== Mus musculus Anxa7 (Annexin A7) [Q07076] (entries 1 to 263 of 527) ==

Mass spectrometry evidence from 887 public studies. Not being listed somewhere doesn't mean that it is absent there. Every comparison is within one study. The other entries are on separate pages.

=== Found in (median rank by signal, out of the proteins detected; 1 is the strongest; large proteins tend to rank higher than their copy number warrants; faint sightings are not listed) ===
• oocytes and preimplantation embryos — #27 of 2600 (1 study)
• late 1-cell embryo — #48 of 5200 (2 studies, 46 to 49)
• late 2-cell embryo — #48 of 5200 (2 studies, 46 to 50)
• germinal vesicle oocytes — #46 of 3800 (2 studies, 44 to 49)
• MII oocytes — #63 of 3800 (4 studies, 53 to 88)
• 4-cell embryo — #46 of 1700 (4 studies, 39 to 59)
• 8-cell embryo — #48 of 1900 (4 studies, 41 to 75)
• metaphase II oocytes — #48 of 1600 (1 study)
• morula — #60 of 2400 (4 studies, 54 to 70)
• 1-cell embryo — #58 of 2000 (2 studies, 46 to 69)
• 2-cell embryo — #58 of 1800 (2 studies, 44 to 71)
• oocytes — #84 of 2000 (8 studies, middle half 64 to 90)
• full-grown oocytes — #130 of 3200 (2 studies, 96 to 160)
• blastocyst — #160 of 4200 (5 studies, 84 to 420)
• glomeruli — #300 of 9700 (1 study)
• nucleus pulposus — #210 of 4300 (1 study)
• activated CD4+ T cells — #230 of 4600 (2 studies, 200 to 260)
• thoracic aorta — #320 of 7900 (1 study)
• peripheral nerve — #200 of 2900 (1 study)
• kidney glomerulus — #360 of 8800 (1 study)
• pancreatic cancer organoids — #300 of 5100 (1 study)
• lung neutrophils — #270 of 4000 (2 studies, 250 to 280)
• peritoneal mast cells — #300 of 4700 (1 study)
• gonadal white adipocytes — #390 of 7600 (1 study)
• liver sinusoidal endothelial cells — #360 of 6500 (1 study)
• cortical thymic epithelial cells — #240 of 2900 (1 study)
• paw skin — #390 of 6900 (2 studies, 360 to 420)
• MH22a cells — #440 of 6300 (1 study)
• C2C12 cells — #430 of 6100 (2 studies, 360 to 500)
• liver endothelial cells — #360 of 4100 (1 study)
• bone marrow neutrophils — #350 of 3700 (4 studies, 290 to 840)
• gastric epithelial cells — #380 of 4400 (1 study)
• stomach — #500 of 7700 (3 studies, 500 to 750)
• bEnd.3 cells — #420 of 5300 (2 studies, 400 to 450)
• primary myoblasts — #420 of 5000 (2 studies, 380 to 460)
• flexor digitorum brevis muscle — #250 of 1700 (1 study)
• cultured microglia — #510 of 7000 (1 study)
• rectus femoris muscle — #320 of 2700 (1 study)
• Hepa 1-6 cells — #500 of 6100 (2 studies, 420 to 580)
• peritoneal exudate cells — #440 of 4700 (1 study)
• sublingual gland — #400 of 3900 (1 study)
• peritoneal macrophages — #530 of 6800 (1 study)
• glomerulus — #420 of 4200 (5 studies, 230 to 920)
• CGR8 cells — #500 of 6000 (1 study)
• skeletal muscle endothelial cells — #190 of 810 (1 study)
• alveolar type 2 cells — #400 of 3700 (1 study)
• C2C12 myotubes — #400 of 3700 (4 studies, 340 to 790)
• brain endothelial cells — #380 of 3100 (7 studies, 210 to 1300)
• mini-oocytes — #530 of 6000 (1 study)
• pulmonary artery smooth muscle cells — #330 of 2200 (1 study)
• saliva — #360 of 2700 (1 study)
• macrophages — #520 of 5500 (2 studies, 480 to 550)
• gonadal adipose tissue — #560 of 6400 (1 study)
• liver-recruited macrophages — #480 of 4600 (1 study)
• granulosa cells — #400 of 3200 (1 study)
• spinal cord macrophages — #650 of 8400 (1 study)
• skin fibroblasts — #520 of 5400 (1 study)
• calvaria — #480 of 4600 (1 study)
• submandibular gland — #450 of 3900 (1 study)
• muscle — #430 of 3500 (3 studies, 410 to 760)
• bone marrow-derived macrophages (Mus musculus with Mycobacterium avium) — #340 of 2100 (1 study)
• hepatocellular carcinoma tumor — #250 of 1100 (1 study)
• calvarial osteoblasts — #520 of 4800 (1 study)
• epididymal white adipose tissue — #520 of 4800 (5 studies, 430 to 970)
• bone marrow-derived macrophages — #450 of 3600 (13 studies, middle half 340 to 530)
• tear fluid — #280 of 1300 (2 studies, 240 to 310)
• cortical astrocytes — #620 of 6500 (1 study)
• cardiomyocytes — #480 of 3900 (2 studies, 430 to 540)
• kidney tubules — #600 of 6100 (2 studies, 560 to 640)
• feces (microbial community with Mus musculus) — #200 of 680 (3 studies, 96 to 240)
• gonadal white adipose tissue — #250 of 1000 (1 study)
• middle cerebral artery — #260 of 1100 (1 study)
• skin — #400 of 2600 (4 studies, 290 to 900)
• aorta — #410 of 2800 (6 studies, 260 to 690)
• primary neurons — #750 of 9200 (1 study)
• pancreatic epithelial cells — #580 of 5400 (1 study)
• gastrocnemius muscle — #440 of 3100 (6 studies, 55 to 570)
• large intestine — #680 of 7300 (1 study)
• marginal zone B cells — #560 of 4900 (1 study)
• femur — #490 of 3700 (2 studies, 330 to 650)
• splenic marginal zone B cells — #560 of 4900 (1 study)
• lung endothelial cells — #240 of 900 (1 study)
• MutuDC cells — #650 of 6400 (1 study)
• forearm bone — #650 of 6400 (1 study)
• kidney medullary cells — #530 of 4200 (1 study)
• Hoxb8-derived neutrophils — #520 of 3900 (1 study)
• pelvis — #650 of 6100 (1 study)
• glomerular endothelial cells — #530 of 4000 (1 study)
• sciatic nerve — #620 of 5500 (6 studies, 320 to 940)
• splenic red pulp macrophages — #670 of 6400 (1 study)
• pancreatic islets — #640 of 5700 (6 studies, 210 to 1000)
• heart endothelial cells — #250 of 820 (1 study)
• distal colon — #660 of 6000 (1 study)
• prostate — #480 of 3100 (2 studies)
• visceral adipose tissue — #690 of 6300 (2 studies, 620 to 760)
• aortic root — #430 of 2400 (1 study)
• N9 microglia — #690 of 6300 (1 study)
• spleen T cells — #500 of 3300 (1 study)
• E0771 cells — #680 of 6000 (1 study)
• microglia — #660 of 5600 (10 studies, middle half 480 to 720)
• tenocytes — #690 of 6200 (1 study)
• synovial fluid — #390 of 2000 (1 study)
• iKras PDAC cells — #630 of 5100 (1 study)
• dorsal root ganglion — #780 of 7900 (3 studies, 760 to 1200)
• subcutaneous adipose tissue — #700 of 6200 (2 studies, 670 to 730)
• pancreatic cancer cells — #760 of 7100 (1 study)
• podocytes — #660 of 5500 (2 studies, 510 to 820)
• primary hepatocytes — #630 of 4900 (2 studies, 500 to 770)
• thymus — #800 of 7800 (3 studies, 730 to 950)
• embryo — #670 of 5400 (2 studies, 64 to 1300)
• Paneth cells — #620 of 4600 (1 study)
• pericytes — #650 of 5000 (1 study)
• J774A.1 cells — #520 of 3200 (2 studies, 250 to 790)
• ovary — #770 of 6900 (2 studies, 610 to 930)
• bone marrow-derived dendritic cells — #500 of 2900 (2 studies, 470 to 530)
• spleen B cells — #710 of 5900 (2 studies, 640 to 790)
• preosteoclasts — #690 of 5600 (1 study)
• reprogrammed hepatocytes — #580 of 3800 (1 study)
• circle of Willis — #590 of 4000 (1 study)
• NIH-3T3 cells — #630 of 4600 (8 studies, middle half 540 to 730)
• bone marrow monocytes — #600 of 4100 (1 study)
• monocytic MDSCs — #410 of 1900 (1 study)
• bone marrow-derived dendritic cells (Mus musculus with Murine coronavirus) — #480 of 2600 (1 study)
• cornea — #300 of 1000 (2 studies, 300 to 310)
• right ventricle — #670 of 4800 (4 studies, 570 to 820)
• Paneth cells (Mus musculus with Salmonella enterica) — #660 of 4600 (1 study)
• lung — #690 of 5000 (21 studies, middle half 390 to 850)
• aortic arch — #430 of 1900 (2 studies, 410 to 450)
• colon — #570 of 3300 (12 studies, middle half 510 to 680)
• dentate gyrus — #610 of 3800 (2 studies, 470 to 750)
• kidney — #700 of 4800 (26 studies, middle half 550 to 980)
• extensor digitorum longus muscle — #590 of 3400 (2 studies, 470 to 700)
• spermatogonia — #780 of 5900 (2 studies, 590 to 970)
• proximal colon — #790 of 5900 (1 study)
• adipose tissue — #830 of 6500 (1 study)
• small mesenteric artery — #340 of 1100 (1 study)
• diaphragm — #810 of 6100 (1 study)
• left atrium — #750 of 5300 (2 studies, 530 to 970)
• BV-2 cells — #810 of 6000 (5 studies, 770 to 1100)
• osteoclasts — #610 of 3400 (1 study)
• naive CD4+ T cells — #610 of 3500 (4 studies, 170 to 780)
• embryonic fibroblasts — #730 of 4800 (26 studies, middle half 610 to 880)
• small intestine — #810 of 6000 (2 studies, 760 to 870)
• right atrium — #780 of 5500 (2 studies, 570 to 990)
• cerebral microvessels — #500 of 2300 (1 study)
• cecum — #680 of 4200 (1 study)
• γδT17 cells — #820 of 6100 (1 study)
• LLC cells — #780 of 5500 (1 study)
• cytotoxic T cells — #860 of 6600 (5 studies, 780 to 980)
• activated B cells — #930 of 7800 (2 studies, 680 to 1200)
• sperm — #720 of 4600 (2 studies, 390 to 1000)
• bronchoalveolar lavage fluid — #460 of 1900 (2 studies, 210 to 710)
• left ventricle — #730 of 4700 (6 studies, 490 to 830)
• thalamus — #770 of 5200 (2 studies, 500 to 1000)
• cornea (Mus musculus with Homo sapiens) — #310 of 830 (1 study)
• pancreas — #900 of 7000 (3 studies, 400 to 930)
• Hoxb8-derived macrophages — #700 of 4300 (1 study)
• subcutaneous white adipose tissue — #840 of 6100 (3 studies, 620 to 860)
• induced regulatory T cells — #670 of 3800 (1 study)
• lung tumor — #770 of 5000 (2 studies, 330 to 1200)
• jejunum — #740 of 4500 (4 studies, 300 to 800)
• small cell lung cancer cells — #830 of 5700 (1 study)
• CD8+ T cells — #880 of 6500 (15 studies, middle half 760 to 1100)
• spleen — #880 of 6300 (12 studies, middle half 560 to 1100)
• RAW264.7 cells — #790 of 5100 (4 studies, 470 to 930)
• intestinal epithelial cells — #960 of 7300 (1 study)
• activated splenocytes — #800 of 5000 (1 study)
• LM3 cells — #860 of 5800 (1 study)
• hippocampus — #730 of 4100 (48 studies, middle half 600 to 900)
• quadriceps muscle — #640 of 3100 (3 studies, 600 to 970)
• B16 cells — #860 of 5600 (1 study)
• prefrontal cortex — #860 of 5600 (4 studies, 640 to 1100)
• hepatocytes — #740 of 3900 (5 studies, 310 to 1500)
• CD4+ T cells — #920 of 6100 (9 studies, middle half 800 to 1000)
• preCFU-E bone marrow progenitors — #790 of 4400 (1 study)
• lymph node fibroblastic reticular cells — #620 of 2800 (1 study)
• IMG microglial cells — #1000 of 7700 (2 studies, 830 to 1300)
• preMegE bone marrow progenitors — #770 of 4200 (1 study)
• cerebral cortex — #820 of 4800 (14 studies, middle half 690 to 1100)
• colon (Mus musculus with Citrobacter rodentium) — #830 of 4700 (1 study)
• lymph node T cells — #1000 of 7000 (1 study)
• superior mesenteric artery — #600 of 2400 (1 study)
• soleus muscle — #790 of 4200 (7 studies, 380 to 1100)
• alveolar macrophages — #780 of 4000 (1 study)
• mammary tumor cells — #640 of 2800 (2 studies, 580 to 700)
• corpus callosum — #890 of 5100 (2 studies, 680 to 1100)
• hematopoietic progenitor cells — #1000 of 6600 (1 study)
• MPC3 cells — #630 of 2500 (1 study)
• striatum — #880 of 4900 (10 studies, middle half 760 to 1000)
• T cells — #890 of 5100 (4 studies, 670 to 1100)
• B cells — #980 of 6000 (3 studies, 540 to 1500)
• forebrain — #870 of 4700 (2 studies, 680 to 1000)
• frontal cortex — #830 of 4200 (3 studies, 520 to 980)
• CLU177 cells — #820 of 4100 (1 study)
• pluripotent stem cells — #1100 of 7000 (1 study)
• lung fibroblasts — #1100 of 7100 (1 study)
• brain — #850 of 4400 (46 studies, middle half 660 to 1100)
• cardiac endothelial cells — #600 of 2100 (1 study)
• intestinal organoids — #880 of 4600 (3 studies, 610 to 1200)
• tibialis anterior muscle — #560 of 1900 (3 studies, 460 to 1500)
• liver — #880 of 4500 (93 studies, middle half 730 to 1100)
• fibroblasts — #1000 of 6400 (2 studies, 680 to 1400)
• BMA3.1A7 cells — #980 of 5500 (1 study)
• midbrain — #940 of 5100 (1 study)
• leukemia stem cells — #1000 of 6100 (2 studies, 850 to 1200)
• gastruloids — #950 of 5000 (1 study)
• bone marrow — #900 of 4400 (4 studies, 510 to 1000)
• hippocampal neurons — #1200 of 7300 (2 studies, 1000 to 1300)
• skeletal muscle fibers — #590 of 1800 (1 study)
• J774A.1 cells (Mus musculus with Mycobacterium smegmatis) — #270 of 390 (1 study)
• natural killer cells — #940 of 4600 (1 study)
• heart — #820 of 3500 (34 studies, middle half 680 to 1000)
• Th17 cells — #940 of 4600 (2 studies, 760 to 1100)
• cortex — #700 of 2500 (5 studies, 120 to 2000)
• blood progenitor cells — #1300 of 8300 (1 study)
• NCU10K cells — #840 of 3600 (1 study)
• cardiac outflow tract — #1100 of 6200 (1 study)
• CT26 cells — #660 of 2100 (1 study)
• type II pneumocytes — #580 of 1600 (1 study)
• Th2 cells — #1200 of 7200 (2 studies, 1000 to 1500)
• muscle-tendon junction — #860 of 3400 (1 study)
• skeletal muscle — #840 of 3200 (16 studies, middle half 490 to 1200)
• mesangial cells — #870 of 3500 (1 study)
• heart left ventricle — #790 of 2900 (7 studies, 460 to 960)
• Pfa1 embryonic fibroblasts — #650 of 1900 (1 study)
• spinal cord — #860 of 3400 (4 studies, 720 to 1200)
• hematopoietic stem cells — #590 of 1500 (3 studies, 510 to 650)
• blood basophils — #910 of 3700 (1 study)
• muscle stem cells — #1200 of 5900 (2 studies, 890 to 1400)
• B16-F10 cells — #1300 of 7400 (1 study)
• AML12 cells — #990 of 4100 (3 studies, 570 to 1300)
• cerebellum — #1000 of 4500 (10 studies, middle half 970 to 1400)
• spinal cord neural stem cells — #1200 of 5400 (1 study)
• cortical cultures — #1000 of 4200 (1 study)
• Purkinje cells — #810 of 2600 (1 study)
• cortico-hippocampal neurons — #980 of 3800 (1 study)
• cecal submucosal edema — #720 of 2100 (1 study)
• hypothalamus — #1000 of 3900 (9 studies, middle half 890 to 1100)
• naive CD8+ T cells — #1100 of 4700 (2 studies, 740 to 1500)
• back skin — #970 of 3600 (1 study)
• cancer-associated fibroblasts — #1200 of 5500 (1 study)
• GT1-7 cells — #990 of 3700 (1 study)
• small intestine epithelium — #1100 of 4200 (2 studies, 1000 to 1100)
• lens fiber cells — #780 of 2300 (1 study)
• lung adenocarcinoma cells — #1200 of 5500 (1 study)
• ML-1 cells — #1400 of 7000 (1 study)
• forepaw — #970 of 3500 (1 study)
• immortalized macrophages — #970 of 3400 (2 studies, 930 to 1000)
• C2C12 myoblasts — #690 of 1700 (1 study)
• nucleus accumbens — #720 of 1900 (3 studies, 580 to 720)
• back skin dermis — #720 of 1900 (1 study)
• cortical GFP-negative cells — #1100 of 3900 (2 studies, 890 to 1200)
• lacrimal gland — #650 of 1500 (1 study)
• astrocytes — #1400 of 6800 (2 studies, 1200 to 1600)
• tendon — #920 of 3000 (2 studies, 680 to 1200)
• kidney abscess (Mus musculus with Staphylococcus aureus) — #780 of 2100 (1 study)
• embryonic stem cells — #1200 of 5000 (25 studies, middle half 870 to 1500)
• trachea — #610 of 1300 (1 study)
• brown adipose tissue — #1100 of 3800 (12 studies, middle half 1000 to 1100)
• mast cells — #1400 of 6600 (1 study)
• ileum — #680 of 1600 (3 studies, 560 to 880)
• colon epithelium (Mus musculus with Citrobacter rodentium) — #1400 of 6300 (1 study)
• colonic mucus — #670 of 1500 (1 study)